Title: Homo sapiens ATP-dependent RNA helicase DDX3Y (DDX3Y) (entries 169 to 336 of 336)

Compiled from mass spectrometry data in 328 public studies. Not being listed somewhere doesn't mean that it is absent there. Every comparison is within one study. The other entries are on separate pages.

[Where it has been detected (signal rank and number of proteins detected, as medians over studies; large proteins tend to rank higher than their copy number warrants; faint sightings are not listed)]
astrocytes | #3100 of 5600 (1 study)
blood platelets | #2600 of 4100 (1 study)
hESC-derived organoids | #3500 of 7200 (1 study)
WaGa cells (Homo sapiens with Merkel cell polyomavirus) | #2700 of 4200 (1 study)
interventricular septum | #3100 of 5400 (1 study)
HCT-15 cells | #3100 of 5400 (1 study)
pleura | #3100 of 5500 (1 study)
NALM-6 cells | #3800 of 8100 (1 study)
oral squamous cell carcinoma | #2800 of 4600 (1 study)
monocyte-derived mature dendritic cells (Homo sapiens with Human alphaherpesvirus 1) | #2700 of 3900 (1 study)
cultured adipocytes | #3300 of 6000 (1 study)
metastatic pancreatic ductal adenocarcinoma tumor | #3600 of 7000 (1 study)
intestinal organoid monolayers (Homo sapiens with microbial community) | #3400 of 6300 (1 study)
iPSC-derived neural cells | #3900 of 8300 (1 study)
LPS141 cells | #3500 of 6600 (1 study)
Burkitt lymphoma tumor | #3000 of 4900 (1 study)
A549-ACE2 cells (Homo sapiens with Severe acute respiratory syndrome-related coronavirus) | #3000 of 4800 (1 study)
myocardium | #3400 of 6000 (1 study)
glioblastoma cells | #3700 of 7200 (3 studies, 390 to 4000)
memory T cells | #3300 of 5500 (1 study)
fibroblasts (Homo sapiens with Murine respirovirus) | #3800 of 7300 (1 study)
pancreatic islets | #3100 of 4700 (1 study)
osteoblasts | #3800 of 7100 (1 study)
lung adenocarcinoma cells | #3800 of 7100 (2 studies, 3100 to 4500)
CD4+CCR6+ T cells | #3200 of 5000 (1 study)
HFFF-TERT fibroblasts (Homo sapiens with human cytomegalovirus) | #3500 of 5800 (1 study)
osteosarcoma cells | #3900 of 7100 (1 study)
astrocytes (Homo sapiens with Severe acute respiratory syndrome coronavirus 2) | #3400 of 5600 (1 study)
SKM-1 cells | #3600 of 6000 (1 study)
ME-1 cells | #3500 of 5800 (1 study)
A549-hACE2 cells (Homo sapiens with Severe acute respiratory syndrome coronavirus 2) | #3800 of 6700 (1 study)
SCaBER cells | #3400 of 5400 (1 study)
BT40 cells | #3200 of 4600 (1 study)
SNU-423 cells | #3800 of 6600 (1 study)
pericytes (Homo sapiens with Human immunodeficiency virus 1 with Severe acute respiratory syndrome coronavirus 2) | #3800 of 6500 (1 study)
DKFZ-BT40 cells | #3600 of 5600 (1 study)
SK-N-BE(2) cells | #3600 of 5600 (1 study)
A549-hACE2 cells | #3900 of 6700 (1 study)
astrocytes (Homo sapiens with Human immunodeficiency virus 1 with Severe acute respiratory syndrome coronavirus 2) | #3600 of 5600 (1 study)
VCaP cells | #4000 of 7100 (1 study)
CD8+ CAR-T cells | #3900 of 6400 (1 study)
CD34+ hematopoietic stem/progenitor cells | #4100 of 7000 (1 study)
pericytes (Homo sapiens with Severe acute respiratory syndrome coronavirus 2) | #3900 of 6500 (1 study)
SK-N-BE(2) cells (Homo sapiens with Human alphaherpesvirus 3) | #3700 of 5600 (1 study)
OCI-Ly1 cells | #4300 of 7900 (1 study)
pancreatic neuroendocrine neoplasm | #4100 of 7000 (1 study)
peripheral blood AML blasts | #3700 of 5500 (1 study)
vertebra bone marrow | #3700 of 5400 (1 study)
hepatocytes | #3600 of 5200 (1 study)
peripheral blood leukemia cells | #3800 of 5600 (2 studies, 3800 to 3900)
pelvis bone marrow | #3800 of 5500 (1 study)
iPSC-derived cardiac cells | #4300 of 6800 (1 study)
prostate cancer organoids | #4400 of 7100 (1 study)
TEX cells | #4400 of 6800 (1 study)
A549 cells (Homo sapiens with Influenza A virus) | #5000 of 8800 (2 studies, 4500 to 5600)
iPSC-derived astrocytes (Homo sapiens with JC polyomavirus) | #4700 of 7600 (1 study)
LX-2 cells | #4600 of 7300 (2 studies, 4500 to 4800)
A549 cells (Homo sapiens with Simian adenovirus Y25 with Severe acute respiratory syndrome coronavirus 2) | #4300 of 6400 (1 study)
mesangial cells | #4600 of 6800 (1 study)
mobilized peripheral blood CD34+ cells | #5200 of 8300 (1 study)
HCT116 cells | #4900 of 7400 (5 studies, 2300 to 7500)
placenta barrier model | #4800 of 7000 (1 study)
liver metastasis | #4900 of 7000 (1 study)
lymphoma cell lines | #5600 of 9100 (1 study)
prefrontal cortex | #5600 of 8500 (1 study)
D283 Med cells | #6100 of 9600 (1 study)

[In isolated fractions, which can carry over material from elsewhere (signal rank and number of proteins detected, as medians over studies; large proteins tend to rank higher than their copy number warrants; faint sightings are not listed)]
HEK293 cells, soluble fraction | #880 of 4300 (1 study)
MDS-L cells, nucleus | #660 of 2400 (1 study)
MDA-MB-231 cells, extracellular vesicles | #610 of 2000 (1 study)
bronchial epithelial cells, mucus | #880 of 4000 (1 study)
nasal epithelial cells, mucus | #970 of 4000 (1 study)
fibroblasts, organelles (Homo sapiens with Murine respirovirus) | #1900 of 6700 (1 study)

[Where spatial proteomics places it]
nucleus | THP-1 cells
ribosome and other large protein complexes | A549 cells
ribosome and protein complexes | A549 cells

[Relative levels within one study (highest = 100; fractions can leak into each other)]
prostate cancer cell lines 100, biliary tract cancer cell lines 94, haematopoietic and lymphoid cancer cell lines 38, pleura cancer cell lines 26, down to thyroid cancer cells 4
induced pluripotent stem cells 100, HT-29 cells 5, RKO cells 3
foreskin fibroblasts 100, embryoid bodies 17, embryonic stem cells 15
THP-1 cells 100, MOLM-13 cells 96, UT-7 cells 78, KG-1a cells 77, down to MM1 cells 22
COG-LL-402h cells 100, SUP-B15 cells 98, COG-LL-355h cells 93, HPB-ALL cells 90, down to MOLT-16 cells 4
COG-LL-356h cells 100, DND-41 cells 84, CCRF-SB cells 82, 697 cells 79, down to NALM-16 cells 3
KYSE-270 cells 100
CAL-33 cells 100, Jurkat cells 11
SNU-182 cells 100, HepG2 cells 78, HuH-1 cells 46, HuH-6 cells 39, down to Huh7 cells 1
BLM cells 100, SK-MEL-2 cells 43, LPS141 cells 22
SNU-182 cells 100, HepG2 cells 79, HuH-1 cells 46, Huh-6 cells 39, down to Huh7 cells 1
GIN28 cells 100, astrocytes 66
fractions of neural stem cells: nucleus 100, whole 71, cytosol 49

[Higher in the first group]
22Rv1 prostate cancer cells vs benign RWPE-1 cells, both in MEM — human 22Rv1 prostate cancer cells vs human RWPE-1 benign prostate epithelial cells — quantified only in 22Rv1 (n=3)
term vs second trimester gestation — extracellular vesicles isolated from human amniotic fluid — 4.7x (n=6)
EBV infection (4 days) vs uninfected — primary B cells isolated from human peripheral blood and cultured — 1.4x (n=3)
3D culture vs 2D culture — human C3A hepatocellular carcinoma cells — 1.7x (n=3)
SBDS siRNA vs AllStars control siRNA, 2 days — human foreskin fibroblast line hFF — 1.4x (n=3)
SBDS siRNA vs AllStars control siRNA, 4 days — human foreskin fibroblast line hFF — 1.4x (n=3)
14 days on 3D PDMS scaffolds vs day 0 — CD34-positive hematopoietic stem cells from mobilized peripheral blood of healthy donors, expanded in vitro — 1.6x (n=4)
HCMV infection (48 h) vs mock, in ZAP knockout cells — human HFF-1 foreskin fibroblasts — 2.9x (n=4)
miR-940 overexpression vs control pre-miR transfection — human HT-1080 fibrosarcoma cells — 3.6x (n=4)
elesclomol with CuCl2 vs vehicle (DMSO) — human HT-1080 fibrosarcoma cells — 1.3x (n=3)
pro-fibrotic conditions (no bFGF, higher seeding density) vs control (bFGF) — decellularized extracellular matrix deposited by iPSC-derived cardiac fibroblasts — 2x (n=3)
day 17 of differentiation vs day 0 iPSCs — human Ff-I01 iPSCs differentiated into hepatocyte-like cells in 2D culture — 1.4x (n=2)
day 21 of differentiation vs day 0 iPSCs — human Ff-I01 iPSCs differentiated into hepatocyte-like cells in 2D culture — 1.7x (n=3)
activation for 18 h vs unstimulated — human Jurkat T cells — 1.8x (n=3)
differentiation day 1 (24 h) vs proliferating myoblasts (day -1) — immortalized human KM155C25 skeletal muscle satellite cells — 1.3x (n=3)
hepatocellular carcinoma tumor vs adjacent non-tumor tissue — liver tissue from patients with hepatocellular carcinoma — 1.7x (n=124)
severe alcohol-related hepatitis vs alcohol-related cirrhosis — RIPA-insoluble protein fraction of human liver tissue — 1.5x (n=11)
LNCaP prostate cancer cells vs benign RWPE-1 cells, both in MEM — human LNCaP prostate cancer cells vs human RWPE-1 benign prostate epithelial cells — quantified only in LNCaP (n=3)
day 59 duct-like organoids vs day 13 pancreatic progenitors — pancreatic cells differentiated in vitro from human embryonic stem cell line HUES8 — 1.4x (n=3)
Sertoli cell only syndrome vs obstructive azoospermia with normal spermatogenesis — formalin-fixed paraffin-embedded testis biopsies from men with azoospermia — 1.6x (n=9)
stage T1 grade 2-3 vs stage Ta grade 1 tumours — urothelial bladder cancer tissue from patients — 2.7x (n=6)
stage T2-T3 grade 3 vs stage Ta grade 1 tumours — urothelial bladder cancer tissue from patients — 4.1x (n=6)

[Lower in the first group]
SARS-CoV-2 infection vs mock — primary human brain astrocytes cultured from healthy cortical tissue — 1.3x (n=3)
HIV-1 and SARS-CoV-2 co-infection vs mock — primary human brain astrocytes cultured from healthy cortical tissue — 1.4x (n=3)
Plasmax vs DMEM culture medium — human CRL-1620 brain cancer cells — quantified only in DMEM (n=3)
120 days of differentiation vs undifferentiated stem cells — human neocortex-derived neuroepithelial stem cell cultures — 2.1x (n=2)
embryoid bodies vs iPSCs — embryoid bodies differentiated from human hi12 iPSCs vs human hi12 induced pluripotent stem cells — 1.7x (n=3)
PSTK knockout vs wild type — human HT-1080 cells — 1.6x (n=5)
PSTK knockout vs wild type, both treated with BSO — human HT-1080 cells — 1.6x (n=5)
day 7 vs day 0 of differentiation — human imBMEP-A immortalized bone marrow erythroid progenitor cells — 4.1x (n=8)
Ngn2-induced neurons (18 days) vs hiPSCs — human hiPSC-derived Ngn2-induced neurons vs human hiPSCs — 1.6x (n=2)
lesional psoriasis skin vs healthy control skin — laser-microdissected inner epidermis (excluding stratum corneum) of human skin biopsies — 1.8x (n=8)
day 3 of neuronal differentiation vs undifferentiated iPSCs — human KOLF2.1J iPSCs differentiated into neurons in culture — 1.9x (n=5)
day 7 of neuronal differentiation vs undifferentiated iPSCs — human KOLF2.1J iPSCs differentiated into neurons in culture — 2.1x (n=5)
day 10 of neuronal differentiation vs undifferentiated iPSCs — human KOLF2.1J iPSCs differentiated into neurons in culture — 2.3x (n=5)
day 14 of neuronal differentiation vs undifferentiated iPSCs — human KOLF2.1J iPSCs differentiated into neurons in culture — 2.6x (n=5); this study has 2 more such comparisons
day 1 vs day 0 of doxycycline-induced NGN3 differentiation — human NGN3-inducible iPSC-derived neurons (NGN3m line) differentiated in culture — 1.5x (n=3)
day 5 vs day 0 of doxycycline-induced NGN3 differentiation — human NGN3-inducible iPSC-derived neurons (NGN3m line) differentiated in culture — 1.9x (n=3)
100 nM crenolanib vs DMSO control — extracellular vesicles secreted by human MOLM-14 acute myeloid leukemia cells — 2.9x (n=3)
10 nM crenolanib plus 50 nM HPI-1 vs DMSO control — extracellular vesicles secreted by human MOLM-14 acute myeloid leukemia cells — 3.1x (n=3)
day 21 neural stem cells vs day 0 iPSCs — 3D neural stem cell spheroids derived from human SBAD2 iPSCs by neural induction vs human SBAD2 induced pluripotent stem cells — quantified only in hiPSC D0 (n=5)
signet ring carcinoma cells vs non-cancerous epithelial cells — laser-microdissected cells from formalin-fixed prostate tissue of a patient with signet ring cell carcinoma — 2.7x (n=3)
day 8 vs day 0 of neuronal induction, 2D culture — human ReNcell neural stem cells differentiated into neurons — 1.3x (n=2)
TA shRNA knockdown vs no knockdown, both with doxycycline for 9 days — human WaGa Merkel cell carcinoma cells — 1.9x (n=3)

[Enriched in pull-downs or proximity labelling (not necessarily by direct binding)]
LNA phosphorothioate SSO pull-down vs beads alone — streptavidin bead pull-downs from lysates of differentiated human KM571 muscle cells — quantified only in LNA SSO (n=3)
2'MOE phosphorothioate SSO pull-down vs beads alone — streptavidin bead pull-downs from lysates of differentiated human KM571 muscle cells — quantified only in 2'MOE SSO (n=3)
tcDNA phosphorothioate SSO pull-down vs beads alone — streptavidin bead pull-downs from lysates of differentiated human KM571 muscle cells — quantified only in tcDNA SSO (n=3)
tcDNA TSB-C1 pull-down vs beads alone — streptavidin bead pull-downs from lysates of differentiated human KM571 muscle cells — quantified only in tcDNA TSB-C1 (n=3)
tcDNA TSB-T3 pull-down vs beads alone — streptavidin bead pull-downs from lysates of differentiated human KM571 muscle cells — quantified only in tcDNA TSB-T3 (n=3)
HBc-HA pull-down vs empty vector control pull-down — anti-HA pull-downs from human HepG2-NTCP cells transfected with empty vector or HA-tagged hepatitis B virus core protein — 2.7x (n=3)
probe BG137 pull-down vs control beads — streptavidin bead pull-downs from lysate of human INA-6 myeloma cells — 14x (n=3)
MFN2 pull-down vs IgG control pull-down, in wild-type cells — anti-MFN2 immunoprecipitations from human MShef11 embryonic stem cells vs anti-IgG control immunoprecipitations from human MShef11 embryonic stem cells — quantified only in WT MFN2 IP (n=3)
673A-Ald probe pull-down vs DMSO no-probe control — streptavidin pull-downs from human cells with doxycycline-induced NRAS Q61R expression after 14 days of senescence induction — quantified only in 673A-Ald probe (n=4)
673A-MA probe pull-down vs DMSO no-probe control — streptavidin pull-downs from human cells with doxycycline-induced NRAS Q61R expression after 14 days of senescence induction — quantified only in 673A-MA probe (n=4)
UV crosslinked vs non-crosslinked — RNA-binding protein eRIC pull-downs from cultured human osteoblasts — 3.8x (n=2)
MX2-TurboID fusion vs TurboID released from MX2 (T2A control), no interferon — streptavidin pull-downs of biotinylated proteins from human U87-MG cells expressing doxycycline-induced MX2 constructs with TurboID — 3.1x (n=4)
MX2-TurboID fusion vs TurboID released from MX2 (T2A control), both infected with HSV-1 — streptavidin pull-downs of biotinylated proteins from human U87-MG cells expressing doxycycline-induced MX2 constructs with TurboID — 2.5x (n=4)

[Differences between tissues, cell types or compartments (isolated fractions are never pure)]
membrane/organelle fraction vs cytosol, resting cells — Homo sapiens CD4+ T cells — 2.4x lower (n=3)
foreskin fibroblasts vs H9 embryonic stem cells — Homo sapiens — 6.4x higher (n=3)
HCT116 vs HCT15 cells, both with BSA vehicle — Homo sapiens — 3.1x lower (n=6)
HepG2 cells vs PH5CH hepatocytes — Homo sapiens — 8.8x higher (n=3)
HT-29 cells vs iPSCs — Homo sapiens — 18x lower (n=3)
nucleus vs cytosol — human neural stem cells — 1.9x higher (n=4)
PC3 vs 22RV1 cells, both vehicle controls in full medium — Homo sapiens — quantified only in 22RV1 control (n=2)
RKO cells vs iPSCs — Homo sapiens — 34x lower (n=3)

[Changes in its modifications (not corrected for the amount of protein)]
S101 phosphorylation (O15523): 30 min anti-IgM stimulation vs unstimulated, both with DMSO solvent — human BL-2 Burkitt lymphoma cells — 1.4x higher (n=2)
S592 phosphorylation (O15523): 30 min anti-IgM stimulation vs unstimulated, both with DMSO solvent — human BL-2 Burkitt lymphoma cells — 1.4x higher (n=2)
S592 phosphorylation (O15523): MRTX1257 (24 h) vs DMSO — human MIA PaCa-2 pancreatic cancer cells — 2.5x lower (n=4)
S592 phosphorylation (O15523): vvDD-IL2 vaccinia virus infection vs mock — human PANC-1 pancreatic carcinoma cells — 2.9x lower (n=4)
S592 phosphorylation (O15523): LY2874455 (100 nM) vs FGF1 (100 ng/ml) — human RMS559 rhabdomyosarcoma cells (FGFR4 V550L) — 8x lower (n=3)
S592 phosphorylation (O15523): SCF (8 min) vs untreated — human skin-derived mast cells cultured from skin — 2.2x higher (n=3)
S592 phosphorylation (O15523): SCF (30 min) vs untreated — human skin-derived mast cells cultured from skin — 2.5x higher (n=3)
S592 phosphorylation (O15523): SCF (8 min) vs untreated — human skin-derived mast cells cultured from foreskin tissue — 2.2x higher (n=3)
S592 phosphorylation (O15523): SCF (30 min) vs untreated — human skin-derived mast cells cultured from foreskin tissue — 2.5x higher (n=3)
S592 phosphorylation (O15523): MRTX1257 (72 h) vs DMSO — human SW837 colorectal cancer cells — 1.7x lower (n=4)
S61 phosphorylation (O15523): 30 min anti-IgM stimulation vs unstimulated, both with DMSO solvent — human BL-2 Burkitt lymphoma cells — 2.5x lower (n=2)
S617 phosphorylation (O15523): 30 min anti-IgM stimulation vs unstimulated, both with DMSO solvent — human BL-2 Burkitt lymphoma cells — 1.9x higher (n=2)
S71 phosphorylation (O15523): 10% serum (10 min) vs untreated — human BT-474 cells — 2.4x lower (n=4)
S77 phosphorylation (O15523): 30 min anti-IgM stimulation vs unstimulated, both with DMSO solvent — human BL-2 Burkitt lymphoma cells — 2.4x higher (n=2)
S89 phosphorylation (O15523): 30 min anti-IgM stimulation vs unstimulated, both with DMSO solvent — human BL-2 Burkitt lymphoma cells — 1.9x higher (n=2)